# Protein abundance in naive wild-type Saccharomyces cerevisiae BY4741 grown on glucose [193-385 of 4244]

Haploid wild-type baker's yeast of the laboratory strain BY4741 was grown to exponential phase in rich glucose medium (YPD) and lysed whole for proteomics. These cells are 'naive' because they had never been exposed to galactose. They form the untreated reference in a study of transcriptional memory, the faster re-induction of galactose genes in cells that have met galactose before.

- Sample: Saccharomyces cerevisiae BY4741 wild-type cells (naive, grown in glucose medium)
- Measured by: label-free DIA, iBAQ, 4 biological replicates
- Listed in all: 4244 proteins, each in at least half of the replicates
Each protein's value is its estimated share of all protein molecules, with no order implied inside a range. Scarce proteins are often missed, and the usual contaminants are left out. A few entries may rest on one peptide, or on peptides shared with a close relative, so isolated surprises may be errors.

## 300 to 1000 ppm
Gene	Protein
ABF2	ARS-binding factor 2, mitochondrial
ABP1	Actin-binding protein
ACB1	Acyl-CoA-binding protein
ACS2	Acetyl-coenzyme A synthetase 2
ADE3	C-1-tetrahydrofolate synthase, cytoplasmic
ADE57	Bifunctional purine biosynthetic protein ADE5,7
ALA1	Alanine--tRNA ligase, mitochondrial
APA1	Protein APA1
APE3	Aminopeptidase Y
APT1	Adenine phosphoribosyltransferase 1
ARB1	ABC transporter ATP-binding protein ARB1
ARF1	ADP-ribosylation factor 1
ARO2	Chorismate synthase ARO2
ASN1	Asparagine synthetase [glutamine-hydrolyzing] 1
ASN2	Asparagine synthetase [glutamine-hydrolyzing] 2
ASP1	L-asparaginase 1
ATP1	ATP synthase subunit alpha, mitochondrial
ATP2	ATP synthase subunit beta, mitochondrial
BAT2	Branched-chain-amino-acid aminotransferase, cytosolic
BFR1	Nuclear segregation protein BFR1
CAF20	Cap-associated protein CAF20
CAM1	Elongation factor 1-gamma 1
CAR2	Ornithine aminotransferase
CBF5	H/ACA ribonucleoprotein complex subunit CBF5
CCS1	Superoxide dismutase 1 copper chaperone
CCT2	T-complex protein 1 subunit beta
CCT8	T-complex protein 1 subunit theta
CDC33	Eukaryotic translation initiation factor 4E
CDC60	Leucine--tRNA ligase, cytoplasmic
CLC1	Clathrin light chain
CMD1	Calmodulin
CPR6	Peptidyl-prolyl cis-trans isomerase CPR6
DBP2	ATP-dependent RNA helicase DBP2
DED81	Asparagine--tRNA ligase, cytoplasmic
DLD3	D-2-hydroxyglutarate--pyruvate transhydrogenase DLD3
DPM1	Dolichol-phosphate mannosyltransferase
DUG1	Cys-Gly metallodipeptidase DUG1
DYS1	Deoxyhypusine synthase
ECM33	Cell wall protein ECM33
ERG20	Farnesyl pyrophosphate synthase
ERG6	Sterol 24-C-methyltransferase ERG6
FAS1	Fatty acid synthase subunit beta
FAS2	Fatty acid synthase subunit alpha
FPR3	Peptidyl-prolyl cis-trans isomerase
FRS1	Phenylalanine--tRNA ligase beta subunit
FRS2	Phenylalanine--tRNA ligase alpha subunit
GCV3	Glycine cleavage system H protein, mitochondrial
GET3	ATPase GET3
GIS2	Zinc finger protein GIS2
GLN1	Glutamine synthetase
GLY1	Low specificity L-threonine aldolase
GRX5	Monothiol glutaredoxin-5, mitochondrial
GVP36	Protein GVP36
HCR1	Eukaryotic translation initiation factor 3 subunit J
HHT1	Histone H3
HMF1	Protein HMF1
HNT1	Adenosine 5'-monophosphoramidase HNT1
HRI1	Protein HRI1
HTZ1	Histone H2A.Z
HXK1	Hexokinase-1
IDH1	Isocitrate dehydrogenase [NAD] subunit 1, mitochondrial
IDP1	Isocitrate dehydrogenase [NADP], mitochondrial
ILS1	Isoleucine--tRNA ligase, cytoplasmic
ILV2	Acetolactate synthase catalytic subunit, mitochondrial
ILV3	Dihydroxy-acid dehydratase, mitochondrial
ILV6	Acetolactate synthase small subunit, mitochondrial
KAP123	Importin subunit beta-4
LAT1	Dihydrolipoyllysine-residue acetyltransferase component of pyruvate dehydrogenase complex, mitochondrial
LHP1	La protein homolog
LIA1	Deoxyhypusine hydroxylase
LSP1	Sphingolipid long chain base-responsive protein LSP1
LYS21	Homocitrate synthase, mitochondrial
MAP1	Methionine aminopeptidase 1
MLC1	Myosin light chain 1
MRH1	Protein MRH1
MRT4	Ribosome assembly factor MRT4
MVD1	Diphosphomevalonate decarboxylase
NHP2	H/ACA ribonucleoprotein complex subunit NHP2
NHP6B	Non-histone chromosomal protein 6B
NOP1	rRNA 2'-O-methyltransferase fibrillarin
NOP56	Nucleolar protein 56
NOP58	Nucleolar protein 58
NPL3	Serine/arginine (SR)-type shuttling mRNA binding protein NPL3
PAA1	Polyamine N-acetyltransferase 1
PDA1	Pyruvate dehydrogenase E1 component subunit alpha, mitochondrial
PDI1	Protein disulfide-isomerase
PDR5	Pleiotropic ABC efflux transporter of multiple drugs
PEP4	Saccharopepsin
PET9	ADP,ATP carrier protein 2
PHO88	SRP-independent targeting protein 3
PMI40	Mannose-6-phosphate isomerase
PRE5	Proteasome subunit alpha type-6
PRO3	Pyrroline-5-carboxylate reductase
PST2	Protoplast secreted protein 2
PYK2	Pyruvate kinase 2
PYP1	Polyol phosphate phosphatase PYP1
RDL1	Thiosulfate:glutathione sulfurtransferase
RIB4	6,7-dimethyl-8-ribityllumazine synthase
RIM1	Single-stranded DNA-binding protein RIM1, mitochondrial
RNR2	Ribonucleoside-diphosphate reductase small chain 1
RPL14A	Large ribosomal subunit protein eL14A
RPL17B	Large ribosomal subunit protein uL22B
RPL22B	Large ribosomal subunit protein eL22B
RPL29	Large ribosomal subunit protein eL29
RPL9A	Large ribosomal subunit protein uL6A
RPN10	26S proteasome regulatory subunit RPN10
RPS1A	Small ribosomal subunit protein eS1A
RTN1	Reticulon-like protein 1
SAR1	Small COPII coat GTPase SAR1
SBA1	Co-chaperone protein SBA1
SBP1	Single-stranded nucleic acid-binding protein
SCP160	Protein SCP160
SCS2	Vesicle-associated membrane protein-associated protein SCS2
SEC13	Protein transport protein SEC13
SEC14	SEC14 cytosolic factor
SER1	Phosphoserine aminotransferase
SHM1	Serine hydroxymethyltransferase, mitochondrial
SMT3	Ubiquitin-like protein SMT3
SRO9	RNA-binding protein SRO9
SSS1	Protein transport protein SSS1
SUI2	Eukaryotic translation initiation factor 2 subunit alpha
SUI3	Eukaryotic translation initiation factor 2 subunit beta
SUP45	Eukaryotic peptide chain release factor subunit 1
THR1	Homoserine kinase
TIF11	Eukaryotic translation initiation factor 1A
TIF34	Eukaryotic translation initiation factor 3 subunit I
TIF35	Eukaryotic translation initiation factor 3 subunit G
TIF5	Eukaryotic translation initiation factor 5
TIF6	Eukaryotic translation initiation factor 6
TMA20	Translation machinery-associated protein 20
TMA7	Translation machinery-associated protein 7
TOM40	Mitochondrial import receptor subunit TOM40
TRP5	Tryptophan synthase
TSA2	Peroxiredoxin TSA2
TUB2	Tubulin beta chain
TY1B-ER1	Transposon Ty1-ER1 Gag-Pol polyprotein
TYS1	Tyrosine--tRNA ligase, cytoplasmic
UGP1	UTP--glucose-1-phosphate uridylyltransferase
URA1	Dihydroorotate dehydrogenase (fumarate)
URA2	Multifunctional protein URA2
VAS1	Valine--tRNA ligase, mitochondrial
VMA5	V-type proton ATPase subunit C
VTC1	Vacuolar transporter chaperone complex subunit 1
VTC4	Vacuolar transporter chaperone complex subunit 4
WTM1	Transcriptional modulator WTM1
WWM1	WW domain-containing protein WWM1
YDR341C	Arginine--tRNA ligase, cytoplasmic
YHR020W	Putative proline--tRNA ligase YHR020W
YKE2	Prefoldin subunit 6
YLR179C	Uncharacterized protein YLR179C
YMR226C	NADP-dependent 3-hydroxy acid dehydrogenase
YNL208W	Uncharacterized protein YNL208W
YPL225W	Protein PBDC1 homolog

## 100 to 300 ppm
Gene	Protein
ACC1	Acetyl-CoA carboxylase
ADE12	Adenylosuccinate synthetase
ADH3	Alcohol dehydrogenase 3, mitochondrial
ADH6	NADP-dependent alcohol dehydrogenase 6
ARC15	Actin-related protein 2/3 complex subunit 5
BMH2	Protein BMH2
CCT4	T-complex protein 1 subunit delta
CPR3	Peptidyl-prolyl cis-trans isomerase C, mitochondrial
DAK1	Dihydroxyacetone kinase 1
DIP2	U3 small nucleolar RNA-associated protein 12
ERG2	C-8 sterol isomerase ERG2
FCY1	Cytosine deaminase
FUN12	Eukaryotic translation initiation factor 5B
GAS1	1,3-beta-glucanosyltransferase GAS1
GLN4	Glutamine--tRNA ligase
HSP104	Heat shock protein 104
HSP12	12 kDa heat shock protein
HTS1	Histidine--tRNA ligase, mitochondrial
LYS12	Homoisocitrate dehydrogenase, mitochondrial
MGE1	GrpE protein homolog, mitochondrial
NOP10	H/ACA ribonucleoprotein complex subunit NOP10
NSR1	Nuclear localization sequence-binding protein
PHO3	Constitutive acid phosphatase
PRE6	Proteasome subunit alpha type-4
PRE9	Proteasome subunit alpha type-3
PUP2	Proteasome subunit alpha type-5
RAD23	UV excision repair protein RAD23
RPB8	DNA-directed RNA polymerases I, II, and III subunit RPABC3
RPC10	DNA-directed RNA polymerases I, II, and III subunit RPABC4
RPC19	DNA-directed RNA polymerases I and III subunit RPAC2
RPC40	DNA-directed RNA polymerases I and III subunit RPAC1
RVB1	RuvB-like protein 1
SKP1	Suppressor of kinetochore protein 1
TUB1	Tubulin alpha-1 chain
UBA1	Ubiquitin-activating enzyme E1 1
UBC5	Ubiquitin-conjugating enzyme E2-16 kDa
VMA6	V-type proton ATPase subunit d
VMA7	V-type proton ATPase subunit F
VTC3	Vacuolar transporter chaperone 3 complex subunit 3
YMR099C	Glucose-6-phosphate 1-epimerase